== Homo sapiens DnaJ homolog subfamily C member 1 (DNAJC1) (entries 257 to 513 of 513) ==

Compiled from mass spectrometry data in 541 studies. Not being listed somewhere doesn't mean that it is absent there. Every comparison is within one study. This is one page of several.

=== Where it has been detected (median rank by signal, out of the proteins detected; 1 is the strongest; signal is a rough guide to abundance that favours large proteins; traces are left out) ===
* CD8+ CAR-T cells	no. 3800 of 6400 (1 study)
* THP-1 cells (Homo sapiens with Semliki Forest virus)	no. 3300 of 4900 (1 study)
* ovarian tumor	no. 4000 of 7300 (3 studies, 3900 to 4900)
* SNU-C5 cells	no. 4200 of 8000 (1 study)
* CD34+ hematopoietic stem/progenitor cells	no. 3900 of 7000 (1 study)
* MCF10A cells	no. 4000 of 7200 (5 studies, 2700 to 5100)
* A549-ACE2 cells (Homo sapiens with Severe acute respiratory syndrome coronavirus 2)	no. 3600 of 5700 (3 studies, 1800 to 3800)
* melanoma	no. 4100 of 7400 (2 studies, 3400 to 4800)
* OECM-1 cells	no. 3900 of 6700 (1 study)
* esophagus	no. 3700 of 6000 (1 study)
* EBC-1 cells	no. 4000 of 7100 (1 study)
* liver sinusoidal endothelial cells	no. 4000 of 6800 (1 study)
* CaOV3 cells	no. 3400 of 5000 (1 study)
* OVCAR-3 cells	no. 4500 of 8700 (2 studies, 3400 to 5600)
* SW480 cells	no. 4300 of 7900 (5 studies, 2200 to 4800)
* choroid plexus organoids	no. 3800 of 6300 (1 study)
* HFFF-TERT fibroblasts (Homo sapiens with human cytomegalovirus)	no. 3700 of 5800 (1 study)
* liver	no. 3600 of 5600 (7 studies, 2300 to 4300)
* Mono-Mac-6 cells	no. 3800 of 6000 (1 study)
* intestinal organoid monolayers (Homo sapiens with microbial community)	no. 3900 of 6300 (1 study)
* HepG2 cells	no. 4400 of 8200 (9 studies, middle half 4000 to 4500)
* blastocyst	no. 3700 of 5800 (1 study)
* DKFZ-BT66 cells	no. 3700 of 5700 (1 study)
* Hep3B2.1-7 cells	no. 4000 of 6600 (1 study)
* bronchial epithelial cells	no. 3700 of 5500 (1 study)
* A549-ACE2 cells (Homo sapiens with Severe acute respiratory syndrome-related coronavirus)	no. 3800 of 5700 (1 study)
* UT-7 cells	no. 3900 of 5900 (1 study)
* HAP1 cells	no. 4300 of 7200 (6 studies, 2000 to 5500)
* Kasumi-1 cells	no. 3900 of 5900 (1 study)
* SK-N-BE(2) cells	no. 4200 of 6800 (2 studies, 3900 to 4500)
* mesangial cells	no. 4200 of 6800 (1 study)
* SW1990 cells	no. 4300 of 7000 (1 study)
* A375 cells	no. 4400 of 7400 (4 studies, 4100 to 4900)
* LS174T cells	no. 4000 of 6000 (1 study)
* Jurkat cells	no. 4700 of 8300 (2 studies, 3400 to 6000)
* umbilical vein endothelial cells	no. 4100 of 6200 (2 studies, 3600 to 4500)
* SW1463 cells	no. 4800 of 8600 (1 study)
* Merkel cell carcinoma xenograft tumor (Homo sapiens with Mus musculus)	no. 5400 of 11000 (1 study)
* induced pluripotent stem cells	no. 4600 of 7800 (9 studies, middle half 4100 to 5200)
* colon cancer cells	no. 4100 of 6100 (1 study)
* colon organoids	no. 4500 of 7500 (1 study)
* urothelial cells (Homo sapiens with BK polyomavirus)	no. 4600 of 7500 (1 study)
* cultured breast cell line	no. 4400 of 6900 (1 study)
* iPSC-derived astrocytes	no. 4400 of 6900 (3 studies, 2700 to 4400)
* LNCaP cells	no. 4300 of 6600 (3 studies, 3100 to 5400)
* colon goblet cells	no. 4400 of 6800 (1 study)
* osteosarcoma cells	no. 4500 of 7100 (1 study)
* SKOV3-IP1 cells	no. 4200 of 6300 (1 study)
* SNU-423 cells	no. 4300 of 6600 (1 study)
* iPSC-derived cardiac cells	no. 4400 of 6800 (1 study)
* jejunal enteroids	no. 4400 of 6700 (1 study)
* hESC-derived organoids	no. 4500 of 7200 (1 study)
* RC-K8 cells	no. 4800 of 7800 (1 study)
* MIA PaCa-2 cells	no. 4700 of 7700 (2 studies, 4600 to 4900)
* QBI-293 cells	no. 4500 of 7000 (1 study)
* liver metastasis	no. 4500 of 7000 (1 study)
* PANC-1 cells	no. 4600 of 7200 (4 studies, 1400 to 5700)
* transplanted colon organoids	no. 4500 of 6700 (1 study)
* urothelial cells	no. 4700 of 7500 (1 study)
* SH-SY5Y cells	no. 5300 of 9400 (4 studies, 4700 to 5900)
* SW620 cells	no. 4500 of 6800 (3 studies, 4400 to 4800)
* H1299 cells	no. 4700 of 7500 (2 studies, 4500 to 5000)
* KYSE-270 cells	no. 5000 of 8300 (1 study)
* NB1 cells	no. 5000 of 8300 (2 studies, 4400 to 5600)
* skin organoid epidermis	no. 4700 of 7100 (1 study)
* iPSC-derived neural cells	no. 5100 of 8300 (1 study)
* K029A cells	no. 4600 of 6600 (1 study)
* GSC456 glioblastoma stem cells	no. 4700 of 7000 (1 study)
* T24 cells	no. 5100 of 7700 (2 studies, 3700 to 6500)
* KBM-7 cells	no. 5100 of 7500 (1 study)
* hTERT RPE-1 cells	no. 5200 of 7800 (2 studies, 4600 to 5800)
* HT-29 cells	no. 5600 of 9100 (3 studies, 2800 to 6300)
* HMy2.C1R cells	no. 5200 of 7700 (1 study)
* Mast97 cells	no. 5700 of 8700 (1 study)
* KCNR cells	no. 6000 of 8700 (1 study)
* iPSC-derived macrophages	no. 6200 of 9100 (1 study)
* trophectoderm-like cells	no. 6000 of 8600 (1 study)
* NCI-H660 cells	no. 6400 of 9500 (1 study)

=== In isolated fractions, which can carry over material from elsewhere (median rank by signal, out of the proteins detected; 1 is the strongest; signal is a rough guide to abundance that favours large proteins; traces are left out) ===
* HEK293T cells, REEP5-positive ER membrane vesicles	no. 220 of 3700 (1 study)
* HEK293T cells, SEC61b-positive ER membrane vesicles	no. 260 of 1700 (1 study)
* plasma cells, cell surface	no. 440 of 3500 (1 study)
* HEK293T cells, microsomes	no. 1300 of 6400 (1 study)
* glioblastoma cells, mitochondria-associated membranes	no. 1500 of 7500 (1 study)
* A549 cells, early endosomes (Homo sapiens with Influenza A virus)	no. 1500 of 7400 (1 study)
* A549 cells, late endosomes (Homo sapiens with Influenza A virus)	no. 2100 of 7200 (1 study)

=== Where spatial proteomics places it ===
* endoplasmic reticulum	Flp-In 293 cells, MRC-5 cells, fibroblasts, U2OS cells, HEK293 cells, THP-1 cells, CFBE41o- cells, A549 cells

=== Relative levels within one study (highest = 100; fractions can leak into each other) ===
* MCF7 cells 100, BT-549 cells 97, HCC70 cells 78, HCC1937 cells 76, down to HCC1569 cells 55
* MCF7 cells 100, HCC1419 cells 92, SUM149PT cells 91, HCC38 cells 71, down to T47D cells 48
* SUM185PE cells 100, HCC1937 cells 41, MDA-MB-453 cells 41, BT-549 cells 37, down to HCC1599 cells 20
* foreskin fibroblasts 100, embryoid bodies 61, induced pluripotent stem cells 56
* KG-1a cells 100, MOLM-13 cells 77, THP-1 cells 70, ME-1 cells 59, down to NB4 cells 4
* KARPAS-45 cells 100, TALL-104 cells 88, ALL-PO cells 81, Kasumi-10 cells 78, down to MHH-CALL-4 cells 23
* COR-L24 cells 100, TT cells 99, SU.86.86 cells 84, KYSE-270 cells 21
* HUVEC 100, iPSC-derived endothelial cells 95, induced pluripotent stem cells 38
* Huh7 cells 100, PLC/PRF/5 cells 93, HuH-1 cells 70, SNU-387 cells 69, down to PH5CH hepatocytes 35
* MCF7 cells 100, LPS141 cells 56, K562 cells 51, SK-MEL-147 cells 48, down to Jurkat cells 24
* Huh7 cells 100, PLC/PRF/5 cells 94, HuH-1 cells 71, SNU-387 cells 68, down to PH5CM-LTb1 cells 32
* NCI-H1437 cells culture medium 100, NCI-H1975 cells culture medium 36, NCI-H23 cells culture medium 18
* K562 cells 100, NOMO-1 cells 75, MOLM-16 cells 22
* fractions of HEK293T cells: REEP5-positive ER membrane vesicles 100, microsomes 11, whole 4
* fractions of HEK293T cells: SEC61b-positive ER membrane vesicles 100, microsomes 21, whole 7

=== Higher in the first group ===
* 22Rv1 prostate cancer cells vs benign RWPE-1 cells, both in MEM, in human 22Rv1 prostate cancer cells vs human RWPE-1 benign prostate epithelial cells: 1.6× (n=3)
* EBV infection (4 days) vs uninfected, in primary B cells isolated from human peripheral blood and cultured: 2.5× (n=3)
* EBV infection (7 days) vs uninfected, in primary B cells isolated from human peripheral blood and cultured: 3.2× (n=3)
* EBV infection (14 days) vs uninfected, in primary B cells isolated from human peripheral blood and cultured: 4× (n=3)
* EBV infection (28 days) vs uninfected, in primary B cells isolated from human peripheral blood and cultured: 4.2× (n=3)
* triple-negative breast tumor vs matched adjacent non-tumor tissue, in surgically resected breast tissue from patients with triple-negative breast cancer: 1.6× (n=9)
* alpha variant SARS-CoV-2 (7 days) vs not infected, in human Calu-3 lung adenocarcinoma cells: 1.4× (n=3)
* covalent PIN1 inhibitor CL41 vs DMSO, in cultured human cells: 1.3× (n=2)
* Torin plus ATR inhibitor vs Torin alone, in cultured human cells (FamC set): 1.4× (n=4)
* FBL knockdown vs scrambled control, 96 h, in cultured human cells: 1.3× (n=3)
* STM METTL3 inhibitor vs DMSO, in cultured human cells: 1.3× (n=4)
* Barrett's esophagus vs normal esophagus, in esophageal biopsies from humans: 1.6× (n=5)
* HSV-1 infection 36 h vs 0 h, in human gingival fibroblasts cultured in vitro: 1.5× (n=3)
* HSV-1 infection 72 h vs 0 h, in human gingival fibroblasts cultured in vitro: 1.6× (n=3)
* 5 µM FRB44 vs untreated, in patient-derived GNS166 glioma stem cells cultured as adherent neural stem cell cultures: 2.3× (n=4)
* 5 µM FRB56 vs untreated, in patient-derived GNS166 glioma stem cells cultured as adherent neural stem cell cultures: 2.7× (n=4)
* YRDC knockdown vs control knockdown, both in high threonine medium, in human GSC456 glioblastoma stem cells: 1.6× (n=4)
* auxin-induced UPF1 depletion (24 h) vs DMSO, in human HCT116 cells with auxin-inducible degron-tagged UPF1: 1.7× (n=4)
* CSC-enriched spheroids in serum-free 3D culture vs adherent parental cells in serum-containing medium, in human HCT116 colorectal cancer cells: 5× (n=3)
* chronic heat stress 39 °C for 4 days vs 37 °C, wild type, in human HEK293T cells: 1.5× (n=3)
* MARCHF6 knockout vs non-targeting control, in human HEK293T cells: 1.4× (n=3)
* HCMV infection (72 h) vs mock, in wild-type cells, in human HFF-1 foreskin fibroblasts: 1.8× (n=4)
* HCMV infection (48 h) vs mock, in ZAP knockout cells, in human HFF-1 foreskin fibroblasts: 2.1× (n=4)
* HCMV infection (72 h) vs mock, in ZAP knockout cells, in human HFF-1 foreskin fibroblasts: 2.3× (n=4)
* induced hepatocytes vs iPSCs, both control, in induced hepatocytes differentiated from human iPSCs in culture vs human induced pluripotent stem cells: 1.9× (n=5)
* iPSC-derived endothelial cells (day 21) vs undifferentiated iPSCs, in human iPSC-derived endothelial cells vs human induced pluripotent stem cells: 2.6× (n=3)
* day 17 of differentiation vs day 0, in human induced pluripotent stem cells differentiated into keratinocytes in culture: 1.6× (n=5)
* day 4 of differentiation vs day 0 iPSCs, in human Ff-I01 iPSCs differentiated into hepatocyte-like cells in 2D culture: 4.7× (n=2)
* day 7 of differentiation vs day 0 iPSCs, in human Ff-I01 iPSCs differentiated into hepatocyte-like cells in 2D culture: 4.1× (n=3)
* day 9 of differentiation vs day 0 iPSCs, in human Ff-I01 iPSCs differentiated into hepatocyte-like cells in 2D culture: 2.7× (n=3)
* day 11 of differentiation vs day 0 iPSCs, in human Ff-I01 iPSCs differentiated into hepatocyte-like cells in 2D culture: 2.7× (n=3); this study has 3 more such comparisons
* activation for 18 h vs unstimulated, in human Jurkat T cells: 1.6× (n=3)
* ATP6V1E1 knockdown vs non-targeting control, in lysosomes isolated by Lyso-IP from human K562 CRISPRi cells (total lysosomal extract): 1.3× (n=3)
* hepatocellular carcinoma tumor vs adjacent non-tumor tissue, in liver tissue from patients with hepatocellular carcinoma: 1.8× (n=124)
* hepatocellular carcinoma vs intrahepatic cholangiocarcinoma on normal liver, in fresh-frozen tumour tissue from patients with liver or bile duct cancers: 2.5× (n=6)
* hepatocellular carcinoma tumor vs matched adjacent non-tumor tissue, in liver tissue of hepatocellular carcinoma patients: 2.7× (n=8)
* 10 nM R1881 vs ethanol vehicle, in human LNCaP cells grown in charcoal-stripped serum medium: 1.7× (n=3)
* TGF-β1 (10 days) vs untreated, in human MCF10A cells: 1.4× (n=2)
* FGF2 (24 h) vs control, in human MCF-7 breast cancer cells: 1.7× (n=3)
* FGF4 (24 h) vs control, in human MCF-7 breast cancer cells: 1.7× (n=3)
* tamoxifen-resistant (TAMR) vs parental, both serum-starved and unstimulated, in human MCF7 breast cancer cells: 1.6× (n=3)
* TR-57 (150 nM, 48 h) vs DMSO vehicle, in human MDA-MB-231 triple-negative breast cancer cells: 1.5× (n=11)
* E14 (1 µM, 18 h) vs DMSO, in human MM.1S multiple myeloma cells: 2.2× (n=4)
* M1 polarization (LPS + IFN-gamma) vs M2 polarization (IL-4 + IL-13), in in vitro polarized macrophages derived from blood monocytes of healthy donors: 1.8× (n=3)
* IFN-γ (48 h) vs no IFN-γ, both with negative control siRNA, in human NCI-H1944 lung adenocarcinoma cells: 1.3× (n=3)
* IFN-γ (48 h) vs no IFN-γ, both with PTP4A1 siRNA, in human NCI-H1944 lung adenocarcinoma cells: 1.5× (n=3)
* EZH2 inhibitor vs DMSO, in human OCI-Ly8 diffuse large B cell lymphoma cells: 1.5× (n=4)
* 500 nM brequinar (7 days) vs DMSO, in human PaTu-8902 pancreatic cancer cells: 1.6× (n=3)
* 5 uM brequinar (7 days) vs DMSO, in human PaTu-8902 pancreatic cancer cells: 2× (n=3)
* compound T (48 h) vs DMSO, in human PC3 cells: 1.6× (n=3)
* palbociclib alone (enlarged) vs palbociclib plus Torin1 for 6 days, in human RPE1 cells arrested in G1 with palbociclib: 1.7× (n=3)
* heterozygous USP7 knockout vs wild type, undifferentiated, in human SH-SY5Y neuroblastoma cells: 1.7× (n=3)
* VZV infection (22 h) vs uninfected, in human SK-N-BE2 neuroblastoma cells: 2.4× (n=4)
* VZV infection (30 h) vs uninfected, in human SK-N-BE2 neuroblastoma cells: 2.1× (n=4)
* EZH2 inhibitor vs DMSO, in human SU-DHL-6 diffuse large B cell lymphoma cells: 1.5× (n=4)
* DOT1L inhibitor plus EZH2 inhibitor vs DMSO, in human SU-DHL-6 diffuse large B cell lymphoma cells: 1.7× (n=4)
* 2% DMSO vs N2B27 medium without DMSO, in human naive pluripotent stem cells differentiated in 2D culture toward trophectoderm: 2×
* CPSF6 knockdown vs non-silencing control, both at 39 °C, in human U-2 OS osteosarcoma cells: 1.5× (n=4)
* Bardoxolone vs DMSO, in human U2OS cells: 1.5× (n=4)
* 1 nM R1881 for 28 h vs DMSO, in human VCaP prostate cancer cells after 2 days in hormone-deprived medium: 1.7× (n=3)

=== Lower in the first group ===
* RTCB knockout vs non-targeting control, both pre-treated with interferon alpha, in human A549 lung adenocarcinoma cells pre-treated with interferon alpha: quantified only in NTC control (n=4)
* TGS1 knockdown vs control shRNA, in human acute myeloid leukaemia cells: 1.8× (n=3)
* cortical organoids (IDMA medium) vs undifferentiated iPSCs, in 10-week cortical organoids differentiated from human induced pluripotent stem cells vs human induced pluripotent stem cells (UCLiOO017-A-1 line): quantified only in iPSC (n=3)
* Torin vs DMSO, in cultured human cells (FamC set): 1.5× (n=4)
* 14 days of differentiation (PBS) vs undifferentiated, in human neural stem cells differentiated in culture for 14 days vs human neural stem cells in culture: 2.5× (n=3)
* rosiglitazone vs solvent control, in adipocytes differentiated in culture from stromal vascular fraction cells of human subcutaneous adipose tissue: 1.8× (n=7)
* WEHI-092 (10 µM, 6 h) vs DMSO, in human DLD-1 colorectal cancer cells: 1.8× (n=5)
* WEHI-092 (6 h) vs DMSO, in human DLD-1 colorectal adenocarcinoma cells: 1.8× (n=5)
* cysteine-free medium vs complete medium (24 h), in human HEK293T cells: 1.6× (n=4)
* Inflachromene (5 days) vs untreated, in proliferative early-passage human IMR90 lung fibroblasts: 2.2× (n=3)
* Ngn2-induced neurons (18 days) vs hiPSCs, in human hiPSC-derived Ngn2-induced neurons vs human hiPSCs: quantified only in hiPSC (n=2)
* day 8 vs day 0 of neuronal differentiation, in H9 human embryonic stem cells differentiating into induced neurons by NGN2 induction: 1.3× (n=2)
* day 10 vs day 0 of neuronal differentiation, in H9 human embryonic stem cells differentiating into induced neurons by NGN2 induction: 1.3× (n=2)
* day 12 vs day 0 of neuronal differentiation, in H9 human embryonic stem cells differentiating into induced neurons by NGN2 induction: 1.6× (n=2)
* day 7 of neuronal induction vs undifferentiated iPSCs, in human iPSC-derived cells carrying doxycycline-inducible NGN2, cultured feeder-free: 3.3× (n=3)
* day 14 of neuronal induction vs undifferentiated iPSCs, in human iPSC-derived cells carrying doxycycline-inducible NGN2, cultured feeder-free: 2.6× (n=3)
* iPSC 201B7 vs parental dermal fibroblasts, in human induced pluripotent stem cells 201B7 vs human dermal fibroblasts HDF1388 in culture: 2.7× (n=3)
* day 3 of neuronal differentiation vs undifferentiated iPSCs, in human KOLF2.1J iPSCs differentiated into neurons in culture: 1.6× (n=5)
* day 7 of neuronal differentiation vs undifferentiated iPSCs, in human KOLF2.1J iPSCs differentiated into neurons in culture: 2.8× (n=5)
* day 10 of neuronal differentiation vs undifferentiated iPSCs, in human KOLF2.1J iPSCs differentiated into neurons in culture: 2.4× (n=5)
* day 21 of neuronal differentiation vs undifferentiated iPSCs, in human KOLF2.1J iPSCs differentiated into neurons in culture: quantified only in day 0 (n=5)
* day 28 of neuronal differentiation vs undifferentiated iPSCs, in human KOLF2.1J iPSCs differentiated into neurons in culture: quantified only in day 0 (n=5)
* chronic BRAF-inhibitor resistant vs parental, both DMSO-treated, in human K029A melanoma cells: 3.1× (n=3)
* imatinib-resistant ImR vs parental K562, both drug-free, in human K562 chronic myeloid leukemia cells and their imatinib-resistant derivative ImR: 1.4× (n=4)
* differentiation day 1 (24 h) vs proliferating myoblasts (day -1), in immortalized human KM155C25 skeletal muscle satellite cells: 1.5× (n=3)
* differentiation day 2 (48 h) vs proliferating myoblasts (day -1), in immortalized human KM155C25 skeletal muscle satellite cells: 1.9× (n=3)
* differentiation day 3 (72 h) vs proliferating myoblasts (day -1), in immortalized human KM155C25 skeletal muscle satellite cells: 2.2× (n=3)
* differentiation day 4 (96 h) vs proliferating myoblasts (day -1), in immortalized human KM155C25 skeletal muscle satellite cells: 2.2× (n=3)
* CL1-5 cell line vs CL1-0 cell line, in membrane proteins from human lung adenocarcinoma cell lines: 3.3× (n=3)
* day 10 vs day 1 of differentiation, without IGF1, in primary human myotubes differentiated in culture from skeletal muscle myoblasts in serum-free medium: 1.7× (n=4)
* ALKAL2 with lorlatinib vs ALKAL2 alone, 24 h, in human NB1 neuroblastoma cells: 1.4× (n=2)
* 10 µM TBBPA vs DMSO (4 days), in in vitro differentiated human SGBS adipocytes: 2.3× (n=4)
* 10 µM TCBPA vs DMSO (4 days), in in vitro differentiated human SGBS adipocytes: 2.6× (n=4)
* 10 µM TCBPA vs DMSO (8 days), in in vitro differentiated human SGBS adipocytes: 2× (n=4)
* differentiated vs undifferentiated, wild type, in human SH-SY5Y neuroblastoma cells: 1.6× (n=3)
* OPE mixture 1:20,000 vs vehicle, in human THP-1 macrophages: 1.7× (n=3)
* EL133 vs Bardoxolone, in human U2OS cells: 1.9× (n=4)
* reconditioning with whole blood vs decellularized, in tissue-engineered human veins: 1.5× (n=15)

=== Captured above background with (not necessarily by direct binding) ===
* CD9-TurboID vs cytosolic TurboID, 240 min biotin, in streptavidin pull-downs of biotinylated proteins from CD9-knockout human A549 lung epithelial cells: 3.1× (n=3)
* TurboID-KCNK3 pull-down vs YFP or empty-vector control, in streptavidin pull-downs of biotinylated proteins from human cells expressing TurboID constructs: quantified only in TurboID-KCNK3 (n=4)
* TXNDC15-GFP pull-down vs control IP, in GFP pull-downs from human cultured epithelial cells: 21× (n=2)
* x-alk-TA probe with UV vs without UV, in neutravidin pull-downs of clicked probe-labeled proteins from human epithelial cancer cells: 3.1× (n=4)
* APEX2-SEC12 vs APEX2 alone, in parental cells, in human 293T cells expressing APEX2 alone or APEX2-tagged ER exit site components: quantified only in PAR SEC12 (n=4)
* ZDHHC15(Y184G) vs wild-type ZDHHC15, both labelled with 20-cPr probe, in probe-labelled, click-enriched proteins from human HEK293T cells overexpressing ZDHHC15: quantified only in Y184G mutant (n=4)
* ER-tag anti-HA IP vs control-tag IP, in human HEK293T cells expressing EMC3-mScarlet epitope-tag constructs: 48× (n=3)
* TurboID-TMEM120A vs TurboID-NES, in streptavidin pull-downs from ER membrane fractions of human HEK293T cells treated with oleic acid: 13× (n=3)
* mEGFP-SEC22B pull-down vs mEGFP alone pull-down, in GFP-Trap pull-downs from lentivirally transduced human HUVECs: 7.8× (n=3)
* probe 1 vs Navtemadlin alone without probe, in streptavidin-enriched proteins from human SJSA-1 cells photo-crosslinked with clickable probes: quantified only in Probe 1 (n=4)
* probe 2 vs Navtemadlin alone without probe, in streptavidin-enriched proteins from human SJSA-1 cells photo-crosslinked with clickable probes: quantified only in Probe 2 (n=4)
* OB-b3 probe (1 µM) vs null probe (20 µM), in biotin-azide Neutravidin pull-downs of photo-crosslinked probe-labelled proteins from human SJSA-1 cells: quantified only in OB-b3 probe (n=4)
* OP-1 probe (10 µM) vs null probe (20 µM), in biotin-azide Neutravidin pull-downs of photo-crosslinked probe-labelled proteins from human SJSA-1 cells: quantified only in OP-1 probe (n=4)
* PP-2 probe (5 µM) vs null probe (20 µM), in biotin-azide Neutravidin pull-downs of photo-crosslinked probe-labelled proteins from human SJSA-1 cells: quantified only in PP-2 probe (n=4)
* OB-b3 probe vs parent compound OB-b alone, in streptavidin-type (NeutrAvidin) enrichment of probe-labelled proteins from human SJSA-1 cells: quantified only in probe (n=4)
* probe PP-2 vs parent compound without probe, in biotin-neutravidin enrichments of photo-crosslinked, clicked proteins from human SJSA-1 osteosarcoma cells: quantified only in probe (n=4)
* poly(I:C) vs poly(C), in nucleic acid affinity pull-downs from lysates of human THP-1 cells: quantified only in poly(I:C) (n=4)
* NS2A BioID vs negative control, in BioID proximity-labelled proteins from human T-REx HEK293 cells: 28× (n=3)
* NS2B BioID vs negative control, in BioID proximity-labelled proteins from human T-REx HEK293 cells: 16× (n=4)
* NS4A BioID vs negative control, in BioID proximity-labelled proteins from human T-REx HEK293 cells: 64× (n=4)
* NS4B BioID vs negative control, in BioID proximity-labelled proteins from human T-REx HEK293 cells: 26× (n=4)

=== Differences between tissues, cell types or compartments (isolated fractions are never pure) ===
* late vs early endosomes, infected without amphotericin B, in Homo sapiens A549 cells: 1.5× lower (n=3)
* blood outgrowth endothelial cells vs umbilical vein endothelial cells, both untreated, in Homo sapiens: 1.9× higher (n=3)
* membrane/organelle fraction vs cytosol, resting cells, in Homo sapiens CD4+ T cells: 2.8× higher (n=3)
* cultured fibroblasts vs cultured keratinocytes, in Homo sapiens: 2.9× higher (n=5)
* fibroblasts vs iPSCs, in Homo sapiens: 1.6× higher (n=3)
* foreskin fibroblasts vs H9 embryonic stem cells, in Homo sapiens: 1.4× higher (n=3)
* foreskin fibroblasts vs HS980 embryonic stem cells, in Homo sapiens: 1.6× higher (n=3)
* microsomes vs cell lysate, in human HEK293T cells expressing cleavable epitope-tagged REEP5: 2.8× higher (n=3)
* microsomes vs cell lysate, in human HEK293T cells expressing cleavable epitope-tagged SEC61b: 2.4× higher (n=3)
* HLE cells vs PH5CH hepatocytes, in Homo sapiens: 1.6× higher (n=3)
* HUVECs vs iPSCs, in Homo sapiens: 2.7× higher (n=3)
* MoVes vs small EVs, in extracellular vesicles from human MDA-MB-231 breast cancer cells: 1.9× higher (n=3)
* islets vs exocrine tissue, non-pregnant, in Homo sapiens: 1.8× lower (n=6)
* fibroblast-like synoviocytes vs mesenchymal stromal cells, in Homo sapiens: 2× lower (n=5)

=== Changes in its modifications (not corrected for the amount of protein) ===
* K355 acetylation (Q96KC8): MS-275 (3 µM, 24 h) vs untreated, in human HAP1 cells: 1.5× higher (n=3)
* S381 phosphorylation (Q96KC8): HBSS starvation (1 h) vs fed DMEM, in human A549 cells: 2.4× lower (n=6)
* S381 phosphorylation (Q96KC8): 10% serum (10 min) vs untreated, in human cardiac myocytes (HCM) in culture: 8.4× lower (n=4)
* S381 phosphorylation (Q96KC8): 10% serum (10 min) vs untreated, in human HaCaT cells: 37× lower (n=4)
* S381 phosphorylation (Q96KC8): 10% serum (10 min) vs untreated, in human ML-1 cells: 2.8× lower (n=4)
* S381 phosphorylation (Q96KC8): LB-100 (4 µM, 12 h) vs untreated, in human SW-480 colorectal adenocarcinoma cells: 3.3× higher (n=4)
* S430 phosphorylation (Q96KC8): CT45 siRNA vs control siRNA, carboplatin, in human 59M ovarian cancer cells: 2× higher (n=4)
* S430 phosphorylation (Q96KC8): monkeypox virus infection (24 h) vs mock, in human foreskin fibroblast HFF-1 cells: quantified only in mock 24 h (n=5)
* S430 phosphorylation (Q96KC8): calcium ionophore-derived EVs (30 min) vs PBS, in human HMEC-1 microvascular endothelial cells: 1.6× lower (n=3)
* S430 phosphorylation (Q96KC8): okadaic acid vs untreated, in human retinal pigment epithelial cells: 1.4× lower (n=3)
* S430 phosphorylation (Q96KC8): DYRK1B-SFB overexpression (doxycycline, 36 h) vs DYRK1B control line, in human RPE1 epithelial cells: 1.4× lower (n=2)
* S479 phosphorylation (Q96KC8): monkeypox virus infection (12 h) vs mock, in human foreskin fibroblast HFF-1 cells: 2.8× lower (n=5)
* S479 phosphorylation (Q96KC8): cisplatin for 24 h vs untreated, V5 control cells, in human OVCAR5 ovarian cancer cells: 2.7× higher (n=4)
* S479 phosphorylation (Q96KC8): cisplatin for 24 h vs untreated, V5-CT45 cells, in human OVCAR5 ovarian cancer cells: 4.4× higher (n=4)
* S479 phosphorylation (Q96KC8): MRTX1257 (72 h) vs DMSO, in human SW837 colorectal cancer cells: 1.5× higher (n=4)
* S479 and/or S480 phosphorylation (Q96KC8): CT45 siRNA vs control siRNA, untreated, in human 59M ovarian cancer cells: 1.9× higher (n=4)
* S479 and/or S480 phosphorylation (Q96KC8): CT45 siRNA vs control siRNA, carboplatin, in human 59M ovarian cancer cells: 2× higher (n=4)
* S479 and/or S480 phosphorylation (Q96KC8): overnight delay vs direct processing, both snap-frozen, in mononuclear cells from acute myeloid leukemia patient blood, snap-frozen: 2× lower (n=2)
* S479 and/or S480 phosphorylation (Q96KC8): lapatinib (2 h) vs DMSO, in human OE19 oesophageal adenocarcinoma cells: 11× higher (n=3)
* S479 and/or S480 phosphorylation (Q96KC8): 2 µM rosiglitazone vs solvent control, in differentiated human SGBS adipocytes at day 12: 3.5× lower (n=4)
* S479 and/or S480 phosphorylation (Q96KC8): differentiated adipocytes (solvent) vs preadipocytes, in differentiated human SGBS adipocytes at day 12 vs human SGBS preadipocytes: 4.5× higher (n=4)
* S480 phosphorylation (Q96KC8): cisplatin for 24 h vs untreated, V5 control cells, in human OVCAR5 ovarian cancer cells: 2.7× higher (n=4)
* S480 phosphorylation (Q96KC8): cisplatin for 24 h vs untreated, V5-CT45 cells, in human OVCAR5 ovarian cancer cells: 4.2× higher (n=4)